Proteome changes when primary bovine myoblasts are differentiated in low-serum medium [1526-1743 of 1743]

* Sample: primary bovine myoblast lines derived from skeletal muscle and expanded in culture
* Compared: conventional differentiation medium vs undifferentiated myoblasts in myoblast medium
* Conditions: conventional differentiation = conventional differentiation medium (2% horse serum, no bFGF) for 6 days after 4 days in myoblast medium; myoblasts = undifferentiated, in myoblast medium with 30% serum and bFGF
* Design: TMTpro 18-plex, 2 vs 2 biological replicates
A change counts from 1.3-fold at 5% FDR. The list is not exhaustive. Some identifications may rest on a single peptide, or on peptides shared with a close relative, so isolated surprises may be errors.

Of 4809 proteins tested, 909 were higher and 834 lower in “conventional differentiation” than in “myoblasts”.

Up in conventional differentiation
* Kinesin family member 13B (A0A3Q1LU31); 1.5x, 2/2 agree
* Chromosome 14 open reading frame 1 ortholog (ERG28) [Q3T018]; 1.5x, 2/2 agree
* EMD protein (EMD) [Q3SX08]; 1.5x, 2/2 agree
* B-cell receptor-associated protein 29 (BCAP29) [Q32KL9]; 1.5x, 2/2 agree
* Chloride channel CLIC-like protein 1 (CLCC1) [Q1LZF8]; 1.5x, 2/2 agree
* Angiopoietin like 2 (ANGPTL2) [A0A3Q1MKW8]; 1.5x, 2/2 agree
* Purine rich element binding protein B (PURB) [A0A3Q1MCZ1]; 1.5x, 2/2 agree
* Glutathione S-transferase A4 (GSTA4) [Q5E9G0]; 1.5x, 2/2 agree
* Hydroxysteroid (17-beta) dehydrogenase 11 (HSD17B11) [Q2KIS5]; 1.5x, 2/2 agree
* Oxaloacetate tautomerase FAHD1, mitochondrial (FAHD1) [Q2HJ98]; 1.5x, 2/2 agree
* Prostaglandin F2 receptor inhibitor (PTGFRN) [F1MT41]; 1.5x, 2/2 agree
* Septin-8 (SEPTIN8) [Q0VCP4]; 1.5x, 2/2 agree
* 5-oxoprolinase (OPLAH) [Q75WB5]; 1.5x, 2/2 agree
* EMAP like 2 (EML2) [A0A3Q1LJU5]; 1.5x, 2/2 agree
* Methylmalonyl-CoA mutase, mitochondrial (MMUT) [Q9GK13]; 1.5x, 2/2 agree
* MENTAL domain-containing protein (LOC132345653) [A0A3Q1MQB8]; 1.5x, 2/2 agree
* Copine 2 (CPNE2) [F1MS45]; 1.5x, 2/2 agree
* Beta-hexosaminidase (HEXB) [H7BWW2]; 1.5x, 2/2 agree
* Mitochondrial fission factor (MFF) [A0A3Q1LLE3]; 1.5x, 2/2 agree
* Acyl-coenzyme A thioesterase 9, mitochondrial (ACOT9) [Q3SWX2]; 1.5x, 2/2 agree
* Trafficking protein particle complex subunit 13 (TRAPPC13) [A7MB76]; 1.5x, 2/2 agree
* Vesicle-associated membrane protein 7 (VAMP7) [Q17QI5]; 1.5x, 2/2 agree
* EH domain-containing protein 1 (EHD1) [Q5E9R3]; 1.5x, 2/2 agree
* Procollagen-lysine,2-oxoglutarate 5-dioxygenase 1 (PLOD1) [A0A3Q1M7Y8]; 1.5x, 2/2 agree
* Mitochondrial E3 ubiquitin protein ligase 1 (MUL1) [E1BGD5]; 1.5x, 2/2 agree
* Cytochrome c oxidase subunit NDUFA4 (NDUFA4) [Q01321]; 1.5x, 2/2 agree
* Mitochondrial potassium channel (CCDC51) [Q5E9Q3]; 1.5x, 2/2 agree
* Peptidyl-prolyl cis-trans isomerase-like 1 (PPIL1) [Q5E992]; 1.5x, 2/2 agree
* Cytochrome c oxidase subunit 5B, mitochondrial (COX5B) [P00428]; 1.5x, 2/2 agree
* ATP synthase peripheral stalk subunit OSCP, mitochondrial (ATP5PO) [P13621]; 1.5x, 2/2 agree
* GFA domain-containing protein (CENPV) [G3N1U1]; 1.5x, 2/2 agree
* Probable glutathione peroxidase 8 (GPX8) [Q2NL01]; 1.5x, 2/2 agree
* Solute carrier family 44 member 1 (E1BIP2); 1.5x, 2/2 agree
* Thrombospondin 3 (A0A3Q1MQX0); 1.5x, 2/2 agree
* Chromosome 18 C19orf47 homolog (C18H19orf47) [F1MTX1]; 1.5x, 2/2 agree
* NADH dehydrogenase [ubiquinone] 1 alpha subcomplex subunit 9, mitochondrial (NDUFA9) [P34943]; 1.5x, 2/2 agree
* NAD(P)H quinone dehydrogenase 1 (NQO1) [A0A3Q1MK02]; 1.5x, 2/2 agree
* Reticulon-3 (RTN3) [Q08D83]; 1.5x, 2/2 agree
* Guanine nucleotide-binding protein G(i) subunit alpha-1 (GNAI1) [P63097]; 1.5x, 2/2 agree
* Leucyl and cystinyl aminopeptidase (A0A3Q1MAQ4); 1.5x, 2/2 agree
* Acyl-CoA thioesterase 13 (ACOT13) [F6QGE6]; 1.5x, 2/2 agree
* Ring finger protein 123 (RNF123) [E1BL26]; 1.5x, 2/2 agree
* HRas proto-oncogene, GTPase (G3MXH2); 1.5x, 2/2 agree
* NifU_N domain-containing protein (LOC533308) [A0A3Q1M5D7]; 1.5x, 2/2 agree
* Syndecan (SDC4) [E1BKS1]; 1.5x, 2/2 agree
* Lipase maturation factor 2 (LMF2) [A1L504]; 1.5x, 2/2 agree
* Decorin (DCN) [P21793]; 1.5x, 2/2 agree
* Nurim (NRM) [Q32LM8]; 1.5x, 2/2 agree
* Sorting nexin 12 (SNX12) [A0A3Q1LVA8]; 1.5x, 2/2 agree
* AP-2 complex subunit alpha (AP2A1) [A0A3Q1LVF9]; 1.5x, 2/2 agree
* PGAM family member 5, mitochondrial serine/threonine protein phosphatase (PGAM5) [E1BIE7]; 1.5x, 2/2 agree
* Collagen type V alpha 3 chain (COL5A3) [F1MJQ6]; 1.5x, 2/2 agree
* Nucleoside diphosphate kinase B (NME2) [Q3T0Q4]; 1.5x, 2/2 agree
* Solute carrier family 25 (Carnitine/acylcarnitine translocase), member 20 (SLC25A20) [Q3SZA4]; 1.5x, 2/2 agree
* Prostaglandin reductase 2 (PTGR2) [Q32L99]; 1.5x, 2/2 agree
* Apolipoprotein D (APOD) [Q32KY0]; 1.5x, 2/2 agree
* TBC1 domain family member 24 (TBC1D24) [Q29RJ2]; 1.5x, 2/2 agree
* Torsin (TOR1A) [A0A3Q1MQM0]; 1.5x, 2/2 agree
* Nipsnap homolog 1 (NIPSNAP1) [A0A3Q1N363]; 1.5x, 2/2 agree
* Phosphomannomutase 2 (PMM2) [Q3SZJ9]; 1.5x, 2/2 agree
* NLR family member X1 (NLRX1) [F1MUU5]; 1.5x, 2/2 agree
* GRAM domain containing 1B (GRAMD1B) [A0A3Q1M7P8]; 1.5x, 2/2 agree
* RAB10 protein (RAB10) [A6QLS9]; 1.5x, 2/2 agree
* Transmembrane protein 11, mitochondrial (TMEM11) [A5D7N3]; 1.5x, 2/2 agree
* Acyl-coenzyme A diphosphatase FITM2 (FITM2) [A4IFN5]; 1.5x, 2/2 agree
* Dehydrogenase/reductase SDR family member 6 (BDH2) [Q3T046]; 1.4x, 2/2 agree
* B-cell receptor-associated protein 31 (BCAP31) [Q5E9F1]; 1.4x, 2/2 agree
* Catalase (CAT) [P00432]; 1.4x, 2/2 agree
* Acyl-protein thioesterase 1 (LYPLA1) [Q3MHR0]; 1.4x, 2/2 agree
* Protein-L-isoaspartate O-methyltransferase (PCMT1) [G3MZZ6]; 1.4x, 2/2 agree
* Proteasome subunit beta type-2 (PSMB2) [Q5E9K0]; 1.4x, 2/2 agree
* HECT and RLD domain containing E3 ubiquitin protein ligase 4 (HERC4) [A0A3Q1LS42]; 1.4x, 2/2 agree
* Thymocyte nuclear protein 1 (THYN1) [A0A3Q1MXF1]; 1.4x, 2/2 agree
* Golgin B1 (GOLGB1) [A0A3Q1MJE7]; 1.4x, 2/2 agree
* Uncharacterized protein (A0A3Q1MY58); 1.4x, 2/2 agree
* Isoleucyl-tRNA synthetase 2, mitochondrial (IARS2) [G3MWG4]; 1.4x, 2/2 agree
* 2-oxoglutarate dehydrogenase complex component E1 (OGDH) [Q148N0]; 1.4x, 2/2 agree
* Succinate--CoA ligase (SUCLA2) [F1MGC0]; 1.4x, 2/2 agree
* RAB9A, member RAS oncogene family (RAB9A) [Q08DW1]; 1.4x, 2/2 agree
* Multidrug resistance-associated protein 1 (ABCC1) [Q8HXQ5]; 1.4x, 2/2 agree
* NmrA-like family domain-containing protein 1 (NMRAL1) [Q0VCN1]; 1.4x, 2/2 agree
* Sorting nexin-3 (SNX3) [Q1RMH8]; 1.4x, 2/2 agree
* Cation-independent mannose-6-phosphate receptor (IGF2R) [P08169]; 1.4x, 2/2 agree
* Pyruvate carboxylase, mitochondrial (PC) [Q29RK2]; 1.4x, 2/2 agree
* Cathepsin B (CTSB) [P07688]; 1.4x, 2/2 agree
* Succinate dehydrogenase [ubiquinone] flavoprotein subunit, mitochondrial (SDHA) [P31039]; 1.4x, 2/2 agree
* Talin 1 (TLN1) [A0A3Q1MLQ7]; 1.4x, 2/2 agree
* RUN and FYVE domain containing 1 (F6R352); 1.4x, 2/2 agree
* Dual specificity tyrosine phosphorylation regulated kinase 1A (DYRK1A) [A0A3Q1LNU2]; 1.4x, 2/2 agree
* NADH-ubiquinone oxidoreductase 75 kDa subunit, mitochondrial (NDUFS1) [P15690]; 1.4x, 2/2 agree
* Septin-2 (SEPTIN2) [Q2NKY7]; 1.4x, 2/2 agree
* Chitinase domain-containing protein 1 (CHID1) [Q5EAB4]; 1.4x, 2/2 agree
* PKS_ER domain-containing protein (LOC100299281) [A0A3Q1N381]; 1.4x, 2/2 agree
* OCIA domain-containing protein 1 (Ociad1) [Q5E948]; 1.4x, 2/2 agree
* OCIA domain-containing protein 2 (OCIAD2) [Q3SYY7]; 1.4x, 2/2 agree
* COL18A1 protein (COL18A1) [A8E654]; 1.4x, 2/2 agree
* Hexose-6-phosphate dehydrogenase/glucose 1-dehydrogenase (SPSB1) [A0A3Q1LRN7]; 1.4x, 2/2 agree
* Proteasome subunit beta type-10 (PSMB10) [Q3T0T1]; 1.4x, 2/2 agree
* Dihydrolipoyllysine-residue acetyltransferase component of pyruvate dehydrogenase complex (DLAT) [P11180]; 1.4x, 2/2 agree
* F-actin-capping protein subunit beta (A0A3Q1LZP7); 1.4x, 2/2 agree
* Transmembrane protein 109 (TMEM109) [Q29RH9]; 1.4x, 2/2 agree
* PI3K/PI4K domain-containing protein (PI4K2A) [A0A3Q1MBJ3]; 1.4x, 2/2 agree
* CASK protein (CASK) [A5D7B9]; 1.4x, 2/2 agree
* LMAN2 protein (LMAN2) [A6QP36]; 1.4x, 2/2 agree
* Mitochondrial inner membrane m-AAA protease component AFG3L2 (AFG3L2) [Q2KJI7]; 1.4x, 2/2 agree
* NADH dehydrogenase [ubiquinone] 1 alpha subcomplex subunit 10, mitochondrial (NDUFA10) [A0A3Q1LPX6]; 1.4x, 2/2 agree
* Mitochondrial amidoxime reducing component 2 (MTARC2) [Q1LZH1]; 1.4x, 2/2 agree
* Solute carrier family 12 member 7 (SLC12A7) [A0A3Q1NIV4]; 1.4x, 2/2 agree
* MARVEL domain containing 1 (MARVELD1) [A7MB03]; 1.4x, 2/2 agree
* Tissue alpha-L-fucosidase (FUCA1) [Q2KIM0]; 1.4x, 2/2 agree
* Importin-13 (IPO13) [A7YWD2]; 1.4x, 2/2 agree
* Mitochondrial fission 1 protein (FIS1) [Q3T0I5]; 1.4x, 2/2 agree
* Sorting nexin-4 (SNX4) [A1A4L0]; 1.4x, 2/2 agree
* Pleckstrin homology domain containing A5 (A0A3Q1M3Y4); 1.4x, 2/2 agree
* 14-3-3 protein epsilon (YWHAE) [P62261]; 1.4x, 2/2 agree
* Succinate-semialdehyde dehydrogenase (ALDH5A1) [E1BDP3]; 1.4x, 2/2 agree
* Peroxisomal membrane protein 11B (PEX11B) [Q148K5]; 1.4x, 2/2 agree
* Aldo_ket_red domain-containing protein (AKR7A2) [F1MZC0]; 1.4x, 2/2 agree
* Unconventional myosin-Id (MYO1D) [F1MJ56]; 1.4x, 2/2 agree
* Family with sequence similarity 8 member A1 (FAM8A1) [A2VE72]; 1.4x, 2/2 agree
* NADH dehydrogenase [ubiquinone] 1 alpha subcomplex subunit 6 (NDUFA6) [Q02366]; 1.4x, 2/2 agree
* Enolase 2 (ENO2) [A0A3Q1MIY8]; 1.4x, 2/2 agree
* ANK_REP_REGION domain-containing protein (ANK3) [A0A3Q1MMT8]; 1.4x, 2/2 agree
* Eukaryotic elongation factor 2 kinase (EEF2K) [E1BEM1]; 1.4x, 2/2 agree
* Golgin subfamily A member 7 (GOLGA7) [Q5EA55]; 1.4x, 2/2 agree
* Acyl-CoA synthetase long chain family member 1 (ACSL1) [A0A3Q1LWT4]; 1.4x, 2/2 agree
* Ras-related protein Rab-5A (RAB5A) [Q0IIG7]; 1.4x, 2/2 agree
* KN motif and ankyrin repeat domains 1 (KANK1) [A0A3Q1LV62]; 1.4x, 2/2 agree
* MGC166429 protein (MGC166429) [A7MB72]; 1.4x, 2/2 agree
* Plasma membrane calcium-transporting ATPase 4 (ATP2B4) [D3K0R6]; 1.4x, 2/2 agree
* Treacle ribosome biogenesis factor 1 (TCOF1) [E1BHU1]; 1.4x, 2/2 agree
* ATP synthase peripheral stalk subunit b, mitochondrial (ATP5PB) [P13619]; 1.4x, 2/2 agree
* BAF chromatin remodeling complex subunit BCL11B (BCL11B) [A0A3Q1MGG7]; 1.4x, 2/2 agree
* Protein-lysine 6-oxidase (LOX) [P33072]; 1.4x, 2/2 agree
* Small COPII coat GTPase SAR1B (SAR1B) [Q3T0T7]; 1.4x, 2/2 agree
* Apoptosis inducing factor mitochondria associated 1 (AIFM1) [E1BJA2]; 1.4x, 2/2 agree
* Exocyst complex component 7 (EXOC7) [F1N6V4]; 1.4x, 2/2 agree
* Spermatogenesis-associated protein 20 (SPATA20) [A0A3Q1M0X3]; 1.4x, 2/2 agree
* F-actin-capping protein subunit alpha-2 (CAPZA2) [Q5E997]; 1.4x, 2/2 agree
* RAB11 binding and LisH domain, coiled-coil and HEAT repeat containing (A0A3Q1LP78); 1.4x, 2/2 agree
* SPG7 matrix AAA peptidase subunit, paraplegin (SPG7) [A7E2Z6]; 1.4x, 2/2 agree
* Transmembrane protein 19 (TMEM19) [A7E3R1]; 1.4x, 2/2 agree
* Active breakpoint cluster region-related protein (ABR) [A0A3Q1MMU8]; 1.4x, 2/2 agree
* Vesicle-associated membrane protein 3 (VAMP3) [Q2KJD2]; 1.4x, 2/2 agree
* Glucosamine-6-phosphate deaminase 1 (GNPDA1) [A4FV08]; 1.4x, 2/2 agree
* FERM, ARH/RhoGEF and pleckstrin domain protein 1 (FARP1) [F1MFC6]; 1.4x, 2/2 agree

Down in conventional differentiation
* DDX41 protein (DDX41) [A3KN07]; 1.4x, 2/2 agree
* Histone deacetylase complex subunit SAP18 (SAP18) [Q3T022]; 1.4x, 2/2 agree
* FLII actin remodeling protein (F1N365); 1.4x, 2/2 agree
* THO complex 1 (THOC1) [F1MJV3]; 1.4x, 2/2 agree
* Peptidylprolyl isomerase like 2 (PPIL2) [A0A3Q1NGY0]; 1.4x, 2/2 agree
* Ornithine aminotransferase, mitochondrial (OAT) [Q3ZCF5]; 1.4x, 2/2 agree
* Eukaryotic translation initiation factor 2A (EIF2A) [A0A3Q1M2B7]; 1.4x, 2/2 agree
* PDZ and LIM domain 5 (PDLIM5) [A0A3Q1MJ74]; 1.4x, 2/2 agree
* Negative elongation factor complex member B (NELFB) [G5E5S2]; 1.4x, 2/2 agree
* PC4 and SFRS1-interacting protein (PSIP1) [Q8MJG1]; 1.4x, 2/2 agree
* Arginine--tRNA ligase, cytoplasmic (RARS1) [A7YW98]; 1.4x, 2/2 agree
* Beta-catenin-like protein 1 (CTNNBL1) [O62703]; 1.4x, 2/2 agree
* KRR1 small subunit processome component homolog (KRR1) [Q3B7L9]; 1.4x, 2/2 agree
* Zinc finger RNA binding protein (ZFR) [F1N0Y9]; 1.4x, 2/2 agree
* Adiponectin (ADIPOQ) [Q3Y5Z3]; 1.4x, 2/2 agree
* Cyclin-H (CCNH) [Q3ZBL9]; 1.4x, 2/2 agree
* CHMP7 protein (CHMP7) [A6H704]; 1.4x, 2/2 agree
* N-terminal Xaa-Pro-Lys N-methyltransferase 1 (NTMT1) [Q2T9N3]; 1.4x, 2/2 agree
* SFRS9 protein (SRSF9) [A4FUC6]; 1.4x, 2/2 agree
* Origin recognition complex subunit 5 (A0A3Q1MLR9); 1.4x, 2/2 agree
* Dephospho-CoA kinase domain-containing protein (DCAKD) [A0A452DI42]; 1.4x, 2/2 agree
* Hepatocyte growth factor receptor (MET) [Q769I5]; 1.4x, 2/2 agree
* Myelin expression factor 2 (MYEF2) [A0A3Q1LY89]; 1.4x, 2/2 agree
* Vasodilator-stimulated phosphoprotein (VASP) [Q2TA49]; 1.4x, 2/2 agree
* Leucine rich pentatricopeptide repeat containing (LRPPRC) [E1BPX9]; 1.4x, 2/2 agree
* Filamin-binding LIM protein 1 (FBLIM1) [Q1JQB5]; 1.4x, 2/2 agree
* GATA zinc finger domain containing 2A (GATAD2A) [A0A3Q1M2D2]; 1.4x, 2/2 agree
* T-complex protein 1 subunit eta (CCT7) [Q2NKZ1]; 1.4x, 2/2 agree
* HECT domain E3 ubiquitin protein ligase 1 (HECTD1) [E1BLD1]; 1.4x, 2/2 agree
* Pre-mRNA processing factor 40 homolog A (PRPF40A) [A0A3Q1MF35]; 1.4x, 2/2 agree
* DEAD-box helicase 46 (DDX46) [F1MX40]; 1.4x, 2/2 agree
* Small ribosomal subunit protein eS10 (RPS10) [Q3T0F4]; 1.4x, 2/2 agree
* ABCF3 protein (ABCF3) [A4FUE2]; 1.4x, 2/2 agree
* Cytoskeleton associated protein 5 (CKAP5) [E1B7K5]; 1.4x, 2/2 agree
* Cell division cycle 73 (CDC73) [E1BPQ8]; 1.4x, 2/2 agree
* Transcription elongation regulator 1 (TCERG1) [A0A3Q1LFP0]; 1.4x, 2/2 agree
* Chaperonin containing TCP1 subunit 5 (CCT5) [F1MWD3]; 1.4x, 2/2 agree
* Non-specific serine/threonine protein kinase (PAK2) [A0A3Q1M0G8]; 1.4x, 2/2 agree
* Sphingosine-1-phosphate lyase 1 (SGPL1) [A0A3Q1LM94]; 1.4x, 2/2 agree
* Periphilin 1 (PPHLN1) [A0A3Q1LYN8]; 1.4x, 2/2 agree
* RBM17 protein (RBM17) [A7MB77]; 1.4x, 2/2 agree
* Kinase D interacting substrate 220 (KIDINS220) [A0A3Q1LTM5]; 1.4x, 2/2 agree
* Nucleoporin 153 (NUP153) [A0A3Q1MAS6]; 1.4x, 2/2 agree
* Procathepsin L (CTSL) [P25975]; 1.4x, 2/2 agree
* YME1 like 1 ATPase (A0A3Q1N6Y5); 1.4x, 2/2 agree
* RNA-binding protein 27 (RBM27) [A0A3Q1M153]; 1.4x, 2/2 agree
* Runt-related transcription factor (RUNX1) [A0A3Q1LIF4]; 1.4x, 2/2 agree
* RRM domain-containing protein (NOL8) [F1MRB9]; 1.4x, 2/2 agree
* PPIG protein (PPIG) [A8E658]; 1.4x, 2/2 agree
* T-complex protein 1 subunit beta (CCT2) [Q3ZBH0]; 1.4x, 2/2 agree
* 3-hydroxy-3-methylglutaryl coenzyme A synthase (HMGCS1) [A0A3Q1LPX4]; 1.4x, 2/2 agree
* Paired related homeobox 1 (PRRX1) [A0A3Q1LMJ0]; 1.4x, 2/2 agree
* Spliceosome-associated protein CWC15 homolog (CWC15) [Q2KJD3]; 1.4x, 2/2 agree
* PHD and ring finger domains 1 (PHRF1) [G3N2M4]; 1.4x, 2/2 agree
* Acidic (Leucine-rich) nuclear phosphoprotein 32 family, member E (ANP32E) [Q0VCH0]; 1.4x, 2/2 agree
* Nucleolar protein 10 (NOL10) [A0A3Q1LL72]; 1.4x, 2/2 agree
* TATA-box binding protein associated factor 15 (TAF15) [E1BGX1]; 1.4x, 2/2 agree
* Coiled-coil domain-containing protein 124 (CCDC124) [Q2TBV6]; 1.4x, 2/2 agree
* Heat shock 70 kDa protein 13 (HSPA13) [Q2TBX4]; 1.4x, 2/2 agree
* Pro-cathepsin H (CTSH) [Q3T0I2]; 1.4x, 2/2 agree
* Makorin ring finger protein 2 (F6QQR5); 1.4x, 2/2 agree
* Eukaryotic translation initiation factor 3 subunit E (EIF3E) [Q3T102]; 1.4x, 2/2 agree
* Splicing factor 3B subunit 3 (SF3B3) [A0JN52]; 1.4x, 2/2 agree
* Ankyrin repeat domain 17 (ANKRD17) [F1MI56]; 1.4x, 2/2 agree
* Caveolae associated protein 2 (CAVIN2) [F6PXE3]; 1.4x, 2/2 agree
* Histone deacetylase 2 (HDAC2) [Q0VC01]; 1.4x, 2/2 agree
* N-myc-interactor (NMI) [Q3ZCL3]; 1.4x, 2/2 agree
* Ubiquitin specific peptidase 8 (USP8) [Q0IIM6]; 1.4x, 2/2 agree
* CTTNBP2 N-terminal like (CTTNBP2NL) [A0A3Q1MCY6]; 1.4x, 2/2 agree
* Developmentally-regulated GTP-binding protein 1 (DRG1) [Q3MHP5]; 1.4x, 2/2 agree
* Centrin-2 (CETN2) [Q2TBN3]; 1.4x, 2/2 agree
* Kinesin-like protein KIF20A (KIF20A) [Q29RT6]; 1.4x, 2/2 agree